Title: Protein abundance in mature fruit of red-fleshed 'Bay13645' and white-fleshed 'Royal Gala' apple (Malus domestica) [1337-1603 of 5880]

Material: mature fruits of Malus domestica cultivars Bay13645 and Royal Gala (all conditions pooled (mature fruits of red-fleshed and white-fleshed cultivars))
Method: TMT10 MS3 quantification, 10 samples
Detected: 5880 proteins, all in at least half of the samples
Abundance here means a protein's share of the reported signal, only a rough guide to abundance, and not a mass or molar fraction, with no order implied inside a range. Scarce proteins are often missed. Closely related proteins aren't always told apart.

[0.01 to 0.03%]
ANS, Leucoanthocyanidin dioxygenase [P51091]
apgm, phosphoglycerate mutase (2,3-diphosphoglycerate-independent) [Q9ZS53]
CAS2, L-3-cyanoalanine synthase 2, mitochondrial [Q1KLZ1]
CYB5, Cytochrome b5 [A5Z1Y7]
DVH24_000139, Aminotransferase class I/classII large domain-containing protein [A0A498IZ49]
DVH24_000223, AMP-dependent synthetase/ligase domain-containing protein [A0A498J2T1]
DVH24_000395, non-specific serine/threonine protein kinase [A0A498J0J9]
DVH24_000497, Calcium-dependent protein kinase [A0A498J032]
DVH24_000515, Uncharacterized protein [A0A498J0X8]
DVH24_000651, O-fucosyltransferase family protein [A0A498J5B1]
DVH24_000755, UBA domain-containing protein [A0A498JYW6]
DVH24_000925, Uncharacterized protein [A0A498JZC6]
DVH24_000946, tyrosine--tRNA ligase [A0A498K5V8]
DVH24_000983, Protein kinase domain-containing protein [A0A498JXX1]
DVH24_000984, UBX domain-containing protein [A0A498JXX0]
DVH24_001834, Electron transfer flavoprotein subunit beta [A0A498I475]
DVH24_001875, CRIB domain-containing protein [A0A498I8P4]
DVH24_001927, Eukaryotic translation initiation factor isoform 4E [A0A498I683]
DVH24_002580, J domain-containing protein [A0A498KAM3]
DVH24_002635, Large ribosomal subunit protein uL15/eL18 domain-containing protein [A0A498K5H5]
DVH24_002837, Chalcone isomerase domain-containing protein [A0A498K3I5]
DVH24_003127, Phytocyanin domain-containing protein [A0A498K485]
DVH24_003129, Probable bifunctional methylthioribulose-1-phosphate dehydratase/enolase-phosphatase E1 [A0A498K689]
DVH24_003175, NADPH-protochlorophyllide oxidoreductase [A0A498K6X5]
DVH24_004228, Electron transfer flavoprotein subunit alpha [A0A498K876]
DVH24_004306, UspA domain-containing protein [A0A498KBA5]
DVH24_004484, Uncharacterized protein [A0A498IBK2]
DVH24_004828, 4-alpha-glucanotransferase [A0A498IFG9]
DVH24_005158, Uncharacterized protein [A0A498IGI6]
DVH24_005235, MD-2-related lipid-recognition domain-containing protein [A0A498IIL3]
DVH24_005305, Glycosyl hydrolase family 13 catalytic domain-containing protein [A0A498KP98]
DVH24_005434, Cytochrome b5 heme-binding domain-containing protein [A0A498KKF9]
DVH24_005659, 40S ribosomal protein S25 [A0A498IJ67]
DVH24_005748, ABC transporter domain-containing protein [A0A498IMZ0]
DVH24_005947, Protein transport protein Sec61 subunit beta [A0A498INC0]
DVH24_006141, Ketol-acid reductoisomerase [A0A498J5U7]
DVH24_006462, Transketolase-like pyrimidine-binding domain-containing protein [A0A498KHH5]
DVH24_006654, peptidylprolyl isomerase [A0A498KDH6]
DVH24_006926, RING-type domain-containing protein [A0A498JC90]
DVH24_007136, Pectate lyase [A0A498HGM8]
DVH24_007375, Methionine aminopeptidase [A0A498HGI5]
DVH24_007457, Cytidyltransferase-like domain-containing protein [A0A498HM06]
DVH24_007610, Dynamin-related protein 1C [A0A498HJ56]
DVH24_008043, Tubulin beta chain [A0A498JNY7]
DVH24_008085, UBC core domain-containing protein [A0A498JKN9]
DVH24_008286, Trehalase [A0A498JL56]
DVH24_008318, Rab-GAP TBC domain-containing protein [A0A498JJD6]
DVH24_008406, NAD(P)H oxidase (H(2)O(2)-forming) [A0A498JLH7]
DVH24_008435, Uncharacterized protein [A0A498JLJ2]
DVH24_008446, Clp R domain-containing protein [A0A498JLL6]
DVH24_008777, Nucleotidyl transferase domain-containing protein [A0A498JQW4]
DVH24_008845, Vacuolar protein sorting-associated protein 29 [A0A498JT47]
DVH24_008893, ribulose-phosphate 3-epimerase [A0A498JKD0]
DVH24_008926, 40S ribosomal protein S19 [A0A498JS90]
DVH24_008948, RRM domain-containing protein [A0A498JRH1]
DVH24_009155, Protein kinase domain-containing protein [A0A498JTZ0]
DVH24_009233, Transcription factor Pur-alpha 1 [A0A498IJQ4]
DVH24_009245, Glucosidase 2 subunit beta [A0A498IKT9]
DVH24_009270, Tubulin alpha chain [A0A498INY5]
DVH24_009374, Probable ubiquitin carboxyl-terminal hydrolase MINDY-4 [A0A498IVY2]
DVH24_009376, Eukaryotic translation initiation factor 5B [A0A498ITQ0]
DVH24_009461, Acetolactate synthase [A0A498IQW0]
DVH24_009607, Major facilitator superfamily (MFS) profile domain-containing protein [A0A498JNT6]
DVH24_009851, Mitogen-activated protein kinase [A0A498KHQ3]
DVH24_009852, Pectate lyase superfamily protein domain-containing protein [A0A498KKW6]
DVH24_010111, Uncharacterized protein [A0A498JRW6]
DVH24_010169, Damage-control phosphatase ARMT1-like metal-binding domain-containing protein [A0A498JVK3]
DVH24_010255, 2-isopropylmalate synthase [A0A498JR76]
DVH24_010264, 2Fe-2S ferredoxin-type domain-containing protein [A0A498JPS0]
DVH24_010332, peptidylprolyl isomerase [A0A498JST4]
DVH24_010414, Uncharacterized protein [A0A498JQ68]
DVH24_010598, Cupin type-1 domain-containing protein [A0A498JWD2]
DVH24_010856, Proteasome alpha-type subunits domain-containing protein [A0A498JZC7]
DVH24_010904, Phosphoglycerate kinase [A0A498JRL5]
DVH24_010958, isocitrate dehydrogenase (NADP(+)) [A0A498JXF3]
DVH24_011029, Protein kinase domain-containing protein [A0A498JY47]
DVH24_011158, CASP-like protein [A0A498JXY1]
DVH24_011298, Prefoldin subunit 6 [A0A498JY86]
DVH24_012063, Small ribosomal subunit protein uS17 N-terminal domain-containing protein [A0A498HN56]
DVH24_012478, Polyadenylate-binding protein [A0A498HR75]
DVH24_012625, Serine/threonine-protein phosphatase 2A 55 kDa regulatory subunit B [A0A498HUU5]
DVH24_012802, Serpin domain-containing protein [A0A498HNK4]
DVH24_012836, RBR-type E3 ubiquitin transferase [A0A498HT48]
DVH24_013035, non-specific serine/threonine protein kinase [A0A498HW04]
DVH24_013156, alanine--glyoxylate transaminase [A0A498IR26]
DVH24_013183, RRM domain-containing protein [A0A498IK51]
DVH24_013298, Photosystem I reaction center subunit II, chloroplastic [A0A498HKX6]
DVH24_013376, GOLD domain-containing protein [A0A498HIU6]
DVH24_013993, glycine--tRNA ligase [A0A498JF34]
DVH24_014631, palmitoyl-CoA hydrolase [A0A498KQS8]
DVH24_014742, LIMR family protein [A0A498K6U1]
DVH24_015041, Peptidase A1 domain-containing protein [A0A498K8I1]
DVH24_015638, Peptidase M20 dimerisation domain-containing protein [A0A498HHR3]
DVH24_016051, Ancestral coatomer element 1 Sec16/Sec31 domain-containing protein [A0A498JJ63]
DVH24_016106, DUF642 domain-containing protein [A0A498JDV9]
DVH24_016181, Clustered mitochondria protein homolog [A0A498JJK8]
DVH24_016284, Vacuolar protein sorting-associated protein 52 A [A0A498HU19]
DVH24_016311, Uncharacterized protein [A0A498HRU1]
DVH24_016562, NADH:flavin oxidoreductase/NADH oxidase N-terminal domain-containing protein [A0A498HSM7]
DVH24_016957, Uncharacterized protein [A0A498IUW6]
DVH24_016977, ATP synthase gamma chain [A0A498IUY3]
DVH24_017021, Xyloglucan endotransglucosylase/hydrolase [A0A498IR56]
DVH24_017330, 14-3-3 domain-containing protein [A0A498IVP5]
DVH24_017495, ornithine aminotransferase [A0A498IXM6]
DVH24_017596, Cellulose synthase [A0A498KGM3]
DVH24_017730, Sucrose phosphatase-like domain-containing protein [A0A498KDP8]
DVH24_017889, Major facilitator superfamily (MFS) profile domain-containing protein [A0A498KEP4]
DVH24_018076, Uncharacterized protein [A0A498KHZ0]
DVH24_018267, Sucrose synthase [A0A498KKD2]
DVH24_018521, GDP-mannose 4,6-dehydratase [A0A498KE75]
DVH24_018575, Large ribosomal subunit protein eL14 domain-containing protein [A0A498HKH9]
DVH24_018672, Beta-amylase [A0A498HPH5]
DVH24_018724, Ubiquinol oxidase [A0A498HKC7]
DVH24_018832, Calcium-transporting ATPase [A0A498HPY2]
DVH24_018908, HP domain-containing protein [A0A498HRT2]
DVH24_019000, Ketoreductase domain-containing protein [A0A498I1I4]
DVH24_019003, Glutamate dehydrogenase [A0A498I284]
DVH24_019219, PX domain-containing protein [A0A498I4E5]
DVH24_019326, sucrose-phosphate phosphatase [A0A498HXT0]
DVH24_019758, PROP1-like PPR domain-containing protein [A0A498I185]
DVH24_019890, Glutamate--cysteine ligase, chloroplastic [A0A498I477]
DVH24_020091, SKP1-like protein [A0A498J5Y5]
DVH24_020243, COP9 signalosome complex subunit 4 [A0A498J6S7]
DVH24_020253, Glucose-6-phosphate isomerase [A0A498J6T7]
DVH24_020364, NAD(P)-binding domain-containing protein [A0A498JD76]
DVH24_020571, Uncharacterized protein [A0A498J7A7]
DVH24_020806, Profilin-3 [Q9XF42]
DVH24_020870, La protein 1 [A0A498JAQ1]
DVH24_020993, Lunapark domain-containing protein [A0A498J913]
DVH24_021000, aspartate--tRNA ligase [A0A498JB21]
DVH24_021013, beta-ketoacyl-[acyl-carrier-protein] synthase III [A0A498J932]
DVH24_021439, Glucose-1-phosphate adenylyltransferase [A0A498JXG5]
DVH24_021474, 4Fe-4S ferredoxin-type domain-containing protein [A0A498K1S4]
DVH24_021627, Vacuolar import/degradation Vid27 C-terminal domain-containing protein [A0A498JXA4]
DVH24_021645, methylcrotonoyl-CoA carboxylase [A0A498K0M7]
DVH24_021689, Phosphatidylinositol-3,4,5-trisphosphate 3-phosphatase [A0A498JY50]
DVH24_021698, Cyclase [A0A498JXQ2]
DVH24_022418, glutamate synthase (NADH) [A0A498KPB2]
DVH24_022438, protein-serine/threonine phosphatase [A0A498KPD0]
DVH24_022489, Protein SGT1 homolog [A0A498KRM5]
DVH24_022864, Alpha-galactosidase [A0A498KKL4]
DVH24_022934, Clathrin heavy chain [A0A498KKT6]
DVH24_022996, Sedoheptulose-1,7-bisphosphatase, chloroplastic [A0A498KT29]
DVH24_023201, GST N-terminal domain-containing protein [A0A498KND4]
DVH24_023415, Succinate--CoA ligase [A0A498I6K4]
DVH24_023581, NADH dehydrogenase [ubiquinone] 1 beta subcomplex subunit 10-B [A0A498I5T8]
DVH24_023654, Rhodanese domain-containing protein [A0A498I2I8]
DVH24_023662, Agmatine deiminase [A0A498I0L5]
DVH24_023951, Vacuolar membrane protease [A0A498JHH0]
DVH24_024192, Exostosin GT47 domain-containing protein [A0A498JFQ7]
DVH24_024250, Ribosomal protein L35A [A0A498JHK2]
DVH24_024327, Clathrin light chain [A0A498JLF9]
DVH24_024659, fructokinase [A0A498JJ03]
DVH24_024775, Short-chain dehydrogenase TIC 32, chloroplastic [A0A498JP29]
DVH24_024844, Pyruvate kinase [A0A498JHW9]
DVH24_024964, 6-phosphogluconolactonase [A0A498JIA1]
DVH24_025102, histidine kinase [A0A498HR24]
DVH24_025225, Cobalt ion binding protein [A0A498HN73]
DVH24_025699, Malate dehydrogenase [A0A498KMN1]
DVH24_025767, Tubulin-specific chaperone A [A0A498KHJ1]
DVH24_025795, 3-hydroxyisobutyryl-CoA hydrolase [A0A498KES9]
DVH24_025825, Haloacid dehalogenase-like hydrolase domain-containing protein Sgpp [A0A498KEV8]
DVH24_026042, SEC7 domain-containing protein [A0A498KHN0]
DVH24_026045, 4-hydroxy-tetrahydrodipicolinate synthase [A0A498KFH6]
DVH24_026283, nicotinate phosphoribosyltransferase [A0A498KI72]
DVH24_026359, AB hydrolase-1 domain-containing protein [A0A498KPJ7]
DVH24_026500, glucose-6-phosphate 1-epimerase [A0A498KLQ6]
DVH24_026504, inorganic diphosphatase [A0A498KI39]
DVH24_026505, Uncharacterized protein [A0A498KGR9]
DVH24_027091, WPP domain-containing protein [A0A498IQE6]
DVH24_027275, 60S ribosomal protein L13 [A0A498IM06]
DVH24_027461, Uncharacterized protein [A0A498HDX4]
DVH24_027477, Ubiquitin carboxyl-terminal hydrolase [A0A498HDH9]
DVH24_027901, Reticulon-like protein [A0A498HBV4]
DVH24_027970, RNA helicase [A0A498HFJ0]
DVH24_028271, Diacylglycerol kinase [A0A498HCW4]
DVH24_028653, C2H2-type domain-containing protein [A0A498J034]
DVH24_028904, Guanosine nucleotide diphosphate dissociation inhibitor [A0A498HZ38]
DVH24_028912, Inosine/uridine-preferring nucleoside hydrolase domain-containing protein [A0A498HYD8]
DVH24_028926, Enoyl reductase (ER) domain-containing protein [A0A498HXA0]
DVH24_029003, VAMP-like protein YKT61 [A0A498HW97]
DVH24_029144, Phytocyanin domain-containing protein [A0A498HZS1]
DVH24_029515, MOB kinase activator-like 1A [A0A498HXB7]
DVH24_029540, Methylthioribose-1-phosphate isomerase [A0A498HVX8]
DVH24_029588, Uncharacterized protein [A0A498HZ36]
DVH24_030265, Beta-glucosidase [A0A498K4N7]
DVH24_031054, ADP/ATP translocase [A0A498HHX6]
DVH24_031133, Nudix hydrolase domain-containing protein [A0A498HDE7]
DVH24_031320, Peptide deformylase [A0A498HHY1]
DVH24_031357, Translocase of chloroplast [A0A498HFC9]
DVH24_031366, ADP,ATP carrier protein [A0A498HJ98]
DVH24_031425, Ras-related protein RHN1-like [A0A498HGT8]
DVH24_031606, 50S ribosomal protein L27, chloroplastic [A0A498J0L2]
DVH24_031681, Proteasome subunit beta [A0A498J507]
DVH24_031733, Large ribosomal subunit protein uL15/eL18 domain-containing protein [A0A498J2H8]
DVH24_032504, GOLD domain-containing protein [A0A498J659]
DVH24_032543, Uncharacterized protein [A0A498J4Q7]
DVH24_032629, NADP-dependent oxidoreductase domain-containing protein [A0A498J8S7]
DVH24_032806, ADF-H domain-containing protein [A0A498IRJ8]
DVH24_032854, Uncharacterized protein [A0A498IMW5]
DVH24_032942, Major facilitator superfamily (MFS) profile domain-containing protein [A0A498IM89]
DVH24_033121, Uncharacterized protein [A0A498JBK8]
DVH24_033122, phosphoribosylamine--glycine ligase [A0A498JAR6]
DVH24_033174, non-specific serine/threonine protein kinase [L7TBA8]
DVH24_033356, Alkaline/neutral invertase [A0A498JAG5]
DVH24_033456, rhamnogalacturonan endolyase [A0A498JAS2]
DVH24_033580, Glucose-6-phosphate isomerase [A0A498JF68]
DVH24_033606, SAICAR synthetase [A0A498JB58]
DVH24_033770, Peptidase M3A/M3B catalytic domain-containing protein [A0A498HQL1]
DVH24_035006, C2H2-type domain-containing protein [A0A498IHG1]
DVH24_035105, DUF2470 domain-containing protein [A0A498IHN9]
DVH24_035150, Uncharacterized protein [A0A498J5A8]
DVH24_035382, Serine hydroxymethyltransferase [A0A498J4T0]
DVH24_035745, Tobamovirus multiplication protein 2A [A0A498JQ85]
DVH24_035790, PH domain-containing protein [A0A498JUA7]
DVH24_036005, STI1 domain-containing protein [A0A498JQZ0]
DVH24_036410, ethanolamine-phosphate cytidylyltransferase [A0A498IG99]
DVH24_036480, NAD-dependent epimerase/dehydratase domain-containing protein [A0A498IGG0]
DVH24_036567, AAA+ ATPase domain-containing protein [A0A498IFT7]
DVH24_036629, Beta-mannosidase [A0A498IFD6]
DVH24_036836, EF-hand domain-containing protein [A0A498IK21]
DVH24_036896, U5 small nuclear ribonucleoprotein 200 kDa helicase [A0A498IK87]
DVH24_036920, W2 domain-containing protein [A0A498IHK8]
DVH24_037012, Alpha-1,4 glucan phosphorylase [A0A498HCN5]
DVH24_037062, Chorismate mutase [A0A498HCT8]
DVH24_037143, V-type proton ATPase subunit [A0A498HEA3]
DVH24_037391, Uridine kinase [A0A498HJN8]
DVH24_037681, Ras-related protein Rab7 [A0A498IY60]
DVH24_037702, Dehydrogenase/reductase SDR family member 12 [A0A498J0J7]
DVH24_037747, Band 7 domain-containing protein [A0A498JWC3]
DVH24_037879, Phospho-2-dehydro-3-deoxyheptonate aldolase [A0A498JYA8]
DVH24_038168, Uncharacterized protein [A0A498KBZ9]
DVH24_038181, POTRA domain-containing protein [A0A498K9D8]
DVH24_038541, Maternal effect embryo arrest 59 [A0A498KAA9]
DVH24_038694, RRM domain-containing protein [A0A498K828]
DVH24_039017, ABC transporter domain-containing protein [A0A498KGY4]
DVH24_039101, CN hydrolase domain-containing protein [A0A498KBT5]
DVH24_039399, OBG-type G domain-containing protein [A0A498HY00]
DVH24_039440, shikimate dehydrogenase (NADP(+)) [A0A498I2S0]
DVH24_039713, Protein-L-isoaspartate O-methyltransferase [A0A498I699]
DVH24_039897, Calnexin homolog [A0A498I2Z7]
DVH24_040027, ABC transporter domain-containing protein [A0A498I3D2]
DVH24_040139, FHA domain-containing protein [A0A498ITM1]
DVH24_040302, Nucleoporin Nup133/Nup155-like N-terminal domain-containing protein [A0A498IB10]
DVH24_040451, RNA-directed RNA polymerase [A0A498IAR4]
DVH24_041133, sterol 14alpha-demethylase [A0A498I971]
DVH24_041381, Uncharacterized protein [A0A498IDR2]
DVH24_041432, Beta-amylase [A0A498IDW8]
DVH24_041491, Dienelactone hydrolase domain-containing protein [A0A498IE17]
DVH24_041686, Uncharacterized protein [A0A498IMZ3]
DVH24_041771, RNA helicase [A0A498IUG9]
DVH24_042178, Aminopeptidase [A0A498J0N6]
DVH24_042292, Dolichyl-diphosphooligosaccharide--protein glycosyltransferase 48 kDa subunit [A0A498J445]
DVH24_042513, DUF4057 domain-containing protein [A0A498JAA6]
DVH24_042775, Photosystem II 22 kDa protein [A0A498HWJ6]
DVH24_042789, Delta-aminolevulinic acid dehydratase [A0A498I176]
FKBP20-1a, peptidylprolyl isomerase [A0A343U709]
GGPPS-1, Geranylgeranyl diphosphate synthase [A0A0G2QS78]
LHCB4.3, Chlorophyll a-b binding protein, chloroplastic [A0A678XIP1]
MdEXPA4, Expansin [A0A498I8S0]
nad9, NADH dehydrogenase subunit 9 [J7MB90]
omt1, Caffeic acid O-methyltransferase [Q09K04]
OSC3, Terpene cyclase/mutase family member [C7SCX2]
PIN1, Peptidyl-prolyl cis-trans isomerase Pin1 [Q94G00]
psbD, Photosystem II D2 protein [A0A223A9S4]
Q5U788, Inositol-1-monophosphatase
VAMP, Vesicle-associated membrance protein [M1STU4]